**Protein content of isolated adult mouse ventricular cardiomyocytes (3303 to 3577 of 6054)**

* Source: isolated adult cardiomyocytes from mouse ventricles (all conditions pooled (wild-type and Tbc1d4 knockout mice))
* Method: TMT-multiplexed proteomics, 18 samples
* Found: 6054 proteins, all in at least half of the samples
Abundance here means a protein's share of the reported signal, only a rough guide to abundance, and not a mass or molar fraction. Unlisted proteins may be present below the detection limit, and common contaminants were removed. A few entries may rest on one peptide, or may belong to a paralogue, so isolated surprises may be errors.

3303. Actg2 Actin, gamma-enteric smooth muscle — 16 ppm
3304. Dpysl4 Dihydropyrimidinase-related protein 4 — 16 ppm
3305. Dnajc9 DnaJ homolog subfamily C member 9 — 16 ppm
3306. Tinagl1 Tubulointerstitial nephritis antigen-like — 16 ppm
3307. Cops7b COP9 signalosome complex subunit 7b — 16 ppm
3308. Spcs1 Signal peptidase complex subunit 1 — 16 ppm
3309. Dctn5 Dynactin subunit 5 — 16 ppm
3310. Aldh1a1 Aldehyde dehydrogenase 1A1 — 16 ppm
3311. Trim25 E3 ubiquitin/ISG15 ligase TRIM25 — 16 ppm
3312. Babam2 BRISC and BRCA1-A complex member 2 — 16 ppm
3313. Gpat2 Glycerol-3-phosphate acyltransferase 2, mitochondrial — 15 ppm
3314. Pex5 Peroxisomal targeting signal 1 receptor — 15 ppm
3315. Fmnl3 Formin-like protein 3 — 15 ppm
3316. Coa6 Cytochrome c oxidase assembly factor 6 homolog — 15 ppm
3317. Stx7 Syntaxin-7 — 15 ppm
3318. Selenot Thioredoxin reductase-like selenoprotein T — 15 ppm
3319. Ppp1r14c Protein phosphatase 1 regulatory subunit 14C — 15 ppm
3320. Serpina3k Serine protease inhibitor A3K — 15 ppm
3321. Pum1 Pumilio homolog 1 — 15 ppm
3322. Wdr77 Methylosome protein WDR77 — 15 ppm
3323. Pex1 Peroxisomal ATPase PEX1 — 15 ppm
3324. Gpx8 Probable glutathione peroxidase 8 — 15 ppm
3325. Ndrg4 Protein NDRG4 — 15 ppm
3326. Snrpe Small nuclear ribonucleoprotein E — 15 ppm
3327. Bloc1s5 Biogenesis of lysosome-related organelles complex 1 subunit 5 — 15 ppm
3328. Ccdc43 Coiled-coil domain-containing protein 43 — 15 ppm
3329. Q91WE4 UPF0729 protein C18orf32 homolog — 15 ppm
3330. Ube2v1 Ubiquitin-conjugating enzyme E2 variant 1 — 15 ppm
3331. Ikbkb Inhibitor of nuclear factor kappa-B kinase subunit beta — 15 ppm
3332. Cetn2 Centrin-2 — 15 ppm
3333. Pafah1b2 Platelet-activating factor acetylhydrolase IB subunit alpha2 — 15 ppm
3334. Plekhm2 Pleckstrin homology domain-containing family M member 2 — 15 ppm
3335. Cdkn1b Cyclin-dependent kinase inhibitor 1B — 15 ppm
3336. Tmf1 TATA element modulatory factor — 15 ppm
3337. Ube4a Ubiquitin conjugation factor E4 A — 15 ppm
3338. Sdhaf1 Succinate dehydrogenase assembly factor 1, mitochondrial — 15 ppm
3339. Prkce Protein kinase C epsilon type — 15 ppm
3340. Gtf3c5 General transcription factor 3C polypeptide 5 — 15 ppm
3341. Sec24a Protein transport protein Sec24A — 15 ppm
3342. Adgrl2 Adhesion G protein-coupled receptor L2 — 15 ppm
3343. Coa8 Cytochrome c oxidase assembly factor 8 — 15 ppm
3344. Actg1 Actin, cytoplasmic 2 — 15 ppm
3345. Afap1l1 Actin filament-associated protein 1-like 1 — 15 ppm
3346. Tsc22d4 TSC22 domain family protein 4 — 15 ppm
3347. Hpdl 4-hydroxyphenylpyruvate dioxygenase-like protein — 15 ppm
3348. Mrpl42 Large ribosomal subunit protein mL42 — 15 ppm
3349. Thoc2 THO complex subunit 2 — 15 ppm
3350. Dnajb1 DnaJ homolog subfamily B member 1 — 15 ppm
3351. Slc9a6 Sodium/hydrogen exchanger 6 — 15 ppm
3352. Slc25a10 Mitochondrial dicarboxylate carrier — 15 ppm
3353. Slc25a24 Mitochondrial adenyl nucleotide antiporter SLC25A24 — 15 ppm
3354. Maea E3 ubiquitin-protein transferase MAEA — 15 ppm
3355. Osbpl2 Oxysterol-binding protein-related protein 2 — 15 ppm
3356. Itsn2 Intersectin-2 — 15 ppm
3357. Rad21 Double-strand-break repair protein rad21 homolog — 15 ppm
3358. Sppl2a Signal peptide peptidase-like 2A — 15 ppm
3359. Slc30a1 Proton-coupled zinc antiporter SLC30A1 — 15 ppm
3360. Fbn1 Fibrillin-1 — 15 ppm
3361. Dnajc24 DnaJ homolog subfamily C member 24 — 15 ppm
3362. Plcb3 1-phosphatidylinositol 4,5-bisphosphate phosphodiesterase beta-3 — 15 ppm
3363. Gpat4 Glycerol-3-phosphate acyltransferase 4 — 15 ppm
3364. Scamp3 Secretory carrier-associated membrane protein 3 — 15 ppm
3365. Chpt1 Cholinephosphotransferase 1 — 15 ppm
3366. Ublcp1 Ubiquitin-like domain-containing CTD phosphatase 1 — 15 ppm
3367. Tfb1m Dimethyladenosine transferase 1, mitochondrial — 15 ppm
3368. Tab1 TGF-beta-activated kinase 1 and MAP3K7-binding protein 1 — 15 ppm
3369. Mon2 Protein MON2 homolog — 15 ppm
3370. Mug1 Murinoglobulin-1 — 15 ppm
3371. Ank1 Ankyrin-1 — 15 ppm
3372. Eif3k Eukaryotic translation initiation factor 3 subunit K — 15 ppm
3373. Ubl5 Ubiquitin-like protein 5 — 15 ppm
3374. Sh3bgrl3 SH3 domain-binding glutamic acid-rich-like protein 3 — 15 ppm
3375. Lancl1 Glutathione S-transferase LANCL1 — 15 ppm
3376. Khdrbs3 KH domain-containing, RNA-binding, signal transduction-associated protein 3 — 15 ppm
3377. Mettl17 Ribosome assembly protein METTL17, mitochondrial — 15 ppm
3378. Xrn2 5'-3' exoribonuclease 2 — 15 ppm
3379. Cog3 Conserved oligomeric Golgi complex subunit 3 — 15 ppm
3380. Rpa2 Replication protein A 32 kDa subunit — 15 ppm
3381. Pard3 Partitioning defective 3 homolog — 15 ppm
3382. Hs1bp3 HCLS1-binding protein 3 — 15 ppm
3383. Xrcc5 X-ray repair cross-complementing protein 5 — 15 ppm
3384. Sspn Sarcospan — 15 ppm
3385. Vps53 Vacuolar protein sorting-associated protein 53 homolog — 15 ppm
3386. Rps6ka5 Ribosomal protein S6 kinase alpha-5 — 15 ppm
3387. Htt Huntingtin — 15 ppm
3388. Aarsd1 Alanyl-tRNA editing protein Aarsd1 — 15 ppm
3389. Arhgap31 Rho GTPase-activating protein 31 — 15 ppm
3390. Coa5 Cytochrome c oxidase assembly factor 5 — 15 ppm
3391. H2-D1 H-2 class I histocompatibility antigen, D-B alpha chain — 15 ppm
3392. Uck1 Uridine-cytidine kinase 1 — 15 ppm
3393. Pds5b Sister chromatid cohesion protein PDS5 homolog B — 15 ppm
3394. Arhgap26 Rho GTPase-activating protein 26 — 14 ppm
3395. Uckl1 Uridine-cytidine kinase-like 1 — 14 ppm
3396. Coq10b Coenzyme Q-binding protein COQ10 homolog B, mitochondrial — 14 ppm
3397. Pja2 E3 ubiquitin-protein ligase Praja-2 — 14 ppm
3398. Eif2ak2 Interferon-induced, double-stranded RNA-activated protein kinase — 14 ppm
3399. Lgals3 Galectin-3 — 14 ppm
3400. Capg Macrophage-capping protein — 14 ppm
3401. Pigs GPI-anchor transamidase component PIGS — 14 ppm
3402. Odr4 Protein odr-4 homolog — 14 ppm
3403. Tapbp Tapasin — 14 ppm
3404. Lsm4 U6 snRNA-associated Sm-like protein LSm4 — 14 ppm
3405. Smpd1 Sphingomyelin phosphodiesterase — 14 ppm
3406. Abra Actin-binding Rho-activating protein — 14 ppm
3407. Nup62 Nuclear pore glycoprotein p62 — 14 ppm
3408. Mettl26 Methyltransferase-like 26 — 14 ppm
3409. Rrm1 Ribonucleoside-diphosphate reductase large subunit — 14 ppm
3410. Nhp2 H/ACA ribonucleoprotein complex subunit 2 — 14 ppm
3411. Twnk Twinkle mtDNA helicase — 14 ppm
3412. Kdm1a Lysine-specific histone demethylase 1A — 14 ppm
3413. Nagk N-acetyl-D-glucosamine kinase — 14 ppm
3414. Ppm1e Protein phosphatase 1E — 14 ppm
3415. St3gal5 Lactosylceramide alpha-2,3-sialyltransferase — 14 ppm
3416. Slc4a3 Anion exchange protein 3 — 14 ppm
3417. Mrpl34 Large ribosomal subunit protein bL34m — 14 ppm
3418. Selenoo Protein adenylyltransferase SelO, mitochondrial — 14 ppm
3419. Trmt11 tRNA (guanine(10)-N(2))-methyltransferase TRMT11 — 14 ppm
3420. Otud7b OTU domain-containing protein 7B — 14 ppm
3421. Hsbp1 Heat shock factor-binding protein 1 — 14 ppm
3422. Ctr9 RNA polymerase-associated protein CTR9 homolog — 14 ppm
3423. Pik3c3 Phosphatidylinositol 3-kinase catalytic subunit type 3 — 14 ppm
3424. Thoc1 THO complex subunit 1 — 14 ppm
3425. Acot8 Acyl-coenzyme A thioesterase 8 — 14 ppm
3426. Armh3 Armadillo-like helical domain-containing protein 3 — 14 ppm
3427. Dennd10 DENN domain-containing protein 10 — 14 ppm
3428. Vps16 Vacuolar protein sorting-associated protein 16 homolog — 14 ppm
3429. Dock1 Dedicator of cytokinesis protein 1 — 14 ppm
3430. Ergic1 Endoplasmic reticulum-Golgi intermediate compartment protein 1 — 14 ppm
3431. Dnajc30 DnaJ homolog subfamily C member 30, mitochondrial — 14 ppm
3432. Rab22a Ras-related protein Rab-22A — 14 ppm
3433. Map3k7 Mitogen-activated protein kinase kinase kinase 7 — 14 ppm
3434. Sorbs3 Vinexin — 14 ppm
3435. Smim8 Small integral membrane protein 8 — 14 ppm
3436. Adnp Activity-dependent neuroprotector homeobox protein — 14 ppm
3437. Ptrhd1 Putative peptidyl-tRNA hydrolase PTRHD1 — 14 ppm
3438. Hsdl1 Inactive hydroxysteroid dehydrogenase-like protein 1 — 14 ppm
3439. Kifc3 Kinesin-like protein KIFC3 — 14 ppm
3440. Plekha1 Pleckstrin homology domain-containing family A member 1 — 14 ppm
3441. Fnbp1 Formin-binding protein 1 — 14 ppm
3442. Slc4a4 Electrogenic sodium bicarbonate cotransporter 1 — 14 ppm
3443. Eif2b1 Translation initiation factor eIF2B subunit alpha — 14 ppm
3444. Ankrd16 Ankyrin repeat domain-containing protein 16 — 14 ppm
3445. Stat6 Signal transducer and transcription activator 6 — 14 ppm
3446. Cactin Splicing factor Cactin — 14 ppm
3447. Ccdc9 Coiled-coil domain-containing protein 9 — 14 ppm
3448. Cab39l Calcium-binding protein 39-like — 14 ppm
3449. Ociad2 OCIA domain-containing protein 2 — 14 ppm
3450. Ssu72 RNA polymerase II subunit A C-terminal domain phosphatase SSU72 — 14 ppm
3451. Rabl3 Rab-like protein 3 — 14 ppm
3452. Rnmt mRNA cap guanine-N(7) methyltransferase — 14 ppm
3453. Ddx39a ATP-dependent RNA helicase DDX39A — 14 ppm
3454. Nt5m 5'(3')-deoxyribonucleotidase, mitochondrial — 14 ppm
3455. Antkmt Adenine nucleotide translocase lysine N-methyltransferase — 14 ppm
3456. Akt1s1 Proline-rich AKT1 substrate 1 — 14 ppm
3457. Niban2 Protein Niban 2 — 14 ppm
3458. Washc4 WASH complex subunit 4 — 14 ppm
3459. Pef1 Peflin — 14 ppm
3460. Rps27 Small ribosomal subunit protein eS27 — 14 ppm
3461. Pnpla7 Patatin-like phospholipase domain-containing protein 7 — 14 ppm
3462. Cwc15 Spliceosome-associated protein CWC15 homolog — 14 ppm
3463. Ca4 Carbonic anhydrase 4 — 14 ppm
3464. Ppp2r2d Serine/threonine-protein phosphatase 2A 55 kDa regulatory subunit B delta isoform — 14 ppm
3465. Gpaa1 GPI-anchor transamidase component GPAA1 — 14 ppm
3466. Mrto4 mRNA turnover protein 4 homolog — 14 ppm
3467. Pde3a cGMP-inhibited 3',5'-cyclic phosphodiesterase 3A — 14 ppm
3468. Cpsf6 Cleavage and polyadenylation specificity factor subunit 6 — 14 ppm
3469. Gcc1 GRIP and coiled-coil domain-containing protein 1 — 14 ppm
3470. Fitm2 Acyl-coenzyme A diphosphatase FITM2 — 14 ppm
3471. Phka2 Phosphorylase b kinase regulatory subunit alpha, liver isoform — 14 ppm
3472. Glb1 Beta-galactosidase — 14 ppm
3473. Ankzf1 tRNA endonuclease ANKZF1 — 14 ppm
3474. Snx12 Sorting nexin-12 — 14 ppm
3475. Pcbp4 Poly(rC)-binding protein 4 — 14 ppm
3476. Gtpbp3 5-taurinomethyluridine-[tRNA] synthase subunit GTPB3, mitochondrial — 14 ppm
3477. Txnl4a Thioredoxin-like protein 4A — 14 ppm
3478. Rabep2 Rab GTPase-binding effector protein 2 — 14 ppm
3479. Ckmt1 Creatine kinase U-type, mitochondrial — 14 ppm
3480. Mpdz Multiple PDZ domain protein — 14 ppm
3481. Dnajc15 DnaJ homolog subfamily C member 15 — 13 ppm
3482. Pla2g6 85/88 kDa calcium-independent phospholipase A2 — 13 ppm
3483. Kras GTPase KRas — 13 ppm
3484. Eepd1 Endonuclease/exonuclease/phosphatase family domain-containing protein 1 — 13 ppm
3485. Gid8 Glucose-induced degradation protein 8 homolog — 13 ppm
3486. Papss1 Bifunctional 3'-phosphoadenosine 5'-phosphosulfate synthase 1 — 13 ppm
3487. Eif2b5 Translation initiation factor eIF2B subunit epsilon — 13 ppm
3488. Trappc2 Trafficking protein particle complex subunit 2 — 13 ppm
3489. Lonp2 Lon protease homolog 2, peroxisomal — 13 ppm
3490. Cdc16 Cell division cycle protein 16 homolog — 13 ppm
3491. Eif1b Eukaryotic translation initiation factor 1b — 13 ppm
3492. Ctnnbip1 Beta-catenin-interacting protein 1 — 13 ppm
3493. Stk11 Serine/threonine-protein kinase STK11 — 13 ppm
3494. Mapda N6-Methyl-AMP deaminase — 13 ppm
3495. Gga2 ADP-ribosylation factor-binding protein GGA2 — 13 ppm
3496. Cyp4b1 Cytochrome P450 4B1 — 13 ppm
3497. Skic2 Superkiller complex protein 2 — 13 ppm
3498. Rps6kb2 Ribosomal protein S6 kinase beta-2 — 13 ppm
3499. Ppp1r21 Protein phosphatase 1 regulatory subunit 21 — 13 ppm
3500. Art1 GPI-linked NAD(P)(+)--arginine ADP-ribosyltransferase 1 — 13 ppm
3501. Sgo2a Shugoshin 2A — 13 ppm
3502. Fem1aa Protein fem-1 homolog A-A — 13 ppm
3503. Fkbp15 FK506-binding protein 15 — 13 ppm
3504. Gabarapl2 Gamma-aminobutyric acid receptor-associated protein-like 2 — 13 ppm
3505. Nsun6 tRNA (cytosine(72)-C(5))-methyltransferase NSUN6 — 13 ppm
3506. Ddx50 ATP-dependent RNA helicase DDX50 — 13 ppm
3507. Borcs6 BLOC-1-related complex subunit 6 — 13 ppm
3508. Gpx7 Glutathione peroxidase 7 — 13 ppm
3509. Exog Nuclease EXOG, mitochondrial — 13 ppm
3510. Pgs1 CDP-diacylglycerol--glycerol-3-phosphate 3-phosphatidyltransferase, mitochondrial — 13 ppm
3511. Uqcc6 Ubiquinol-cytochrome c reductase complex assembly factor 6 — 13 ppm
3512. Srm Spermidine synthase — 13 ppm
3513. Csk Tyrosine-protein kinase CSK — 13 ppm
3514. Tp53bp1 TP53-binding protein 1 — 13 ppm
3515. Ube2z Ubiquitin-conjugating enzyme E2 Z — 13 ppm
3516. Exoc5 Exocyst complex component 5 — 13 ppm
3517. Sh2b1 SH2B adapter protein 1 — 13 ppm
3518. Rpusd3 Mitochondrial mRNA pseudouridine synthase Rpusd3 — 13 ppm
3519. Emc4 ER membrane protein complex subunit 4 — 13 ppm
3520. Nos3 Nitric oxide synthase 3 — 13 ppm
3521. Art3 Ecto-ADP-ribosyltransferase 3 — 13 ppm
3522. Ubr1 E3 ubiquitin-protein ligase UBR1 — 13 ppm
3523. Cd9 CD9 antigen — 13 ppm
3524. Ppp1r8 Nuclear inhibitor of protein phosphatase 1 — 13 ppm
3525. Dph2 2-(3-amino-3-carboxypropyl)histidine synthase subunit 2 — 13 ppm
3526. H2az1 Histone H2A.Z — 13 ppm
3527. Phospho2 Pyridoxal phosphate phosphatase PHOSPHO2 — 13 ppm
3528. Psmb8 Proteasome subunit beta type-8 — 13 ppm
3529. Itih4 Inter alpha-trypsin inhibitor, heavy chain 4 — 13 ppm
3530. Atp2b4 Plasma membrane calcium-transporting ATPase 4 — 13 ppm
3531. Klhdc4 Kelch domain-containing protein 4 — 13 ppm
3532. Zbtb20 Zinc finger and BTB domain-containing protein 20 — 13 ppm
3533. Kifap3 Kinesin-associated protein 3 — 13 ppm
3534. Gak Cyclin-G-associated kinase — 13 ppm
3535. Gltp Glycolipid transfer protein — 13 ppm
3536. Akap8 A-kinase anchor protein 8 — 13 ppm
3537. Thtpa Thiamine-triphosphatase — 13 ppm
3538. Cdk16 Cyclin-dependent kinase 16 — 13 ppm
3539. Higd2a HIG1 domain family member 2A — 13 ppm
3540. Tep1 Telomerase protein component 1 — 13 ppm
3541. Myl6b Myosin light chain 6B — 13 ppm
3542. Smarca2 SWI/SNF-related matrix-associated actin-dependent regulator of chromatin subfamily A member 2 — 13 ppm
3543. Dctpp1 dCTP pyrophosphatase 1 — 13 ppm
3544. Il16 Pro-interleukin-16 — 13 ppm
3545. Adam17 Disintegrin and metalloproteinase domain-containing protein 17 — 13 ppm
3546. Mttp Microsomal triglyceride transfer protein large subunit — 13 ppm
3547. Sympk Symplekin — 13 ppm
3548. Rbmxl1 RNA binding motif protein, X-linked-like-1 — 13 ppm
3549. Bcas3 BCAS3 microtubule associated cell migration factor — 13 ppm
3550. Strn4 Striatin-4 — 13 ppm
3551. Map3k4 Mitogen-activated protein kinase kinase kinase 4 — 13 ppm
3552. Polg2 DNA polymerase subunit gamma-2 — 13 ppm
3553. Gstm4 Glutathione S-transferase Mu 4 — 13 ppm
3554. Drap1 Dr1-associated corepressor — 13 ppm
3555. Tbl3 Transducin beta-like protein 3 — 13 ppm
3556. Clns1a Methylosome subunit pICln — 13 ppm
3557. Pip5k1c Phosphatidylinositol 4-phosphate 5-kinase type-1 gamma — 13 ppm
3558. Fastkd5 FAST kinase domain-containing protein 5, mitochondrial — 13 ppm
3559. Rbx1 E3 ubiquitin-protein ligase RBX1 — 13 ppm
3560. Trim3 Tripartite motif-containing protein 3 — 13 ppm
3561. Aga N(4)-(beta-N-acetylglucosaminyl)-L-asparaginase — 13 ppm
3562. Alox5 Polyunsaturated fatty acid 5-lipoxygenase — 13 ppm
3563. Sdsl Serine dehydratase-like — 13 ppm
3564. Hmgcs1 Hydroxymethylglutaryl-CoA synthase, cytoplasmic — 13 ppm
3565. Pnkp Bifunctional polynucleotide phosphatase/kinase — 13 ppm
3566. Lgals9 Galectin-9 — 13 ppm
3567. Neu3 Sialidase-3 — 13 ppm
3568. Lmtk2 Serine/threonine-protein kinase LMTK2 — 12 ppm
3569. Kif15 Kinesin-like protein KIF15 — 12 ppm
3570. Arhgef17 Rho guanine nucleotide exchange factor 17 — 12 ppm
3571. Rtn2 Reticulon-2 — 12 ppm
3572. Kpna2 Importin subunit alpha-1 — 12 ppm
3573. Nop16 Nucleolar protein 16 — 12 ppm
3574. Stx5 Syntaxin-5 — 12 ppm
3575. Cox11 Cytochrome c oxidase assembly protein COX11, mitochondrial — 12 ppm
3576. Commd8 COMM domain-containing protein 8 — 12 ppm
3577. Mief1 Mitochondrial dynamics protein MID51 — 12 ppm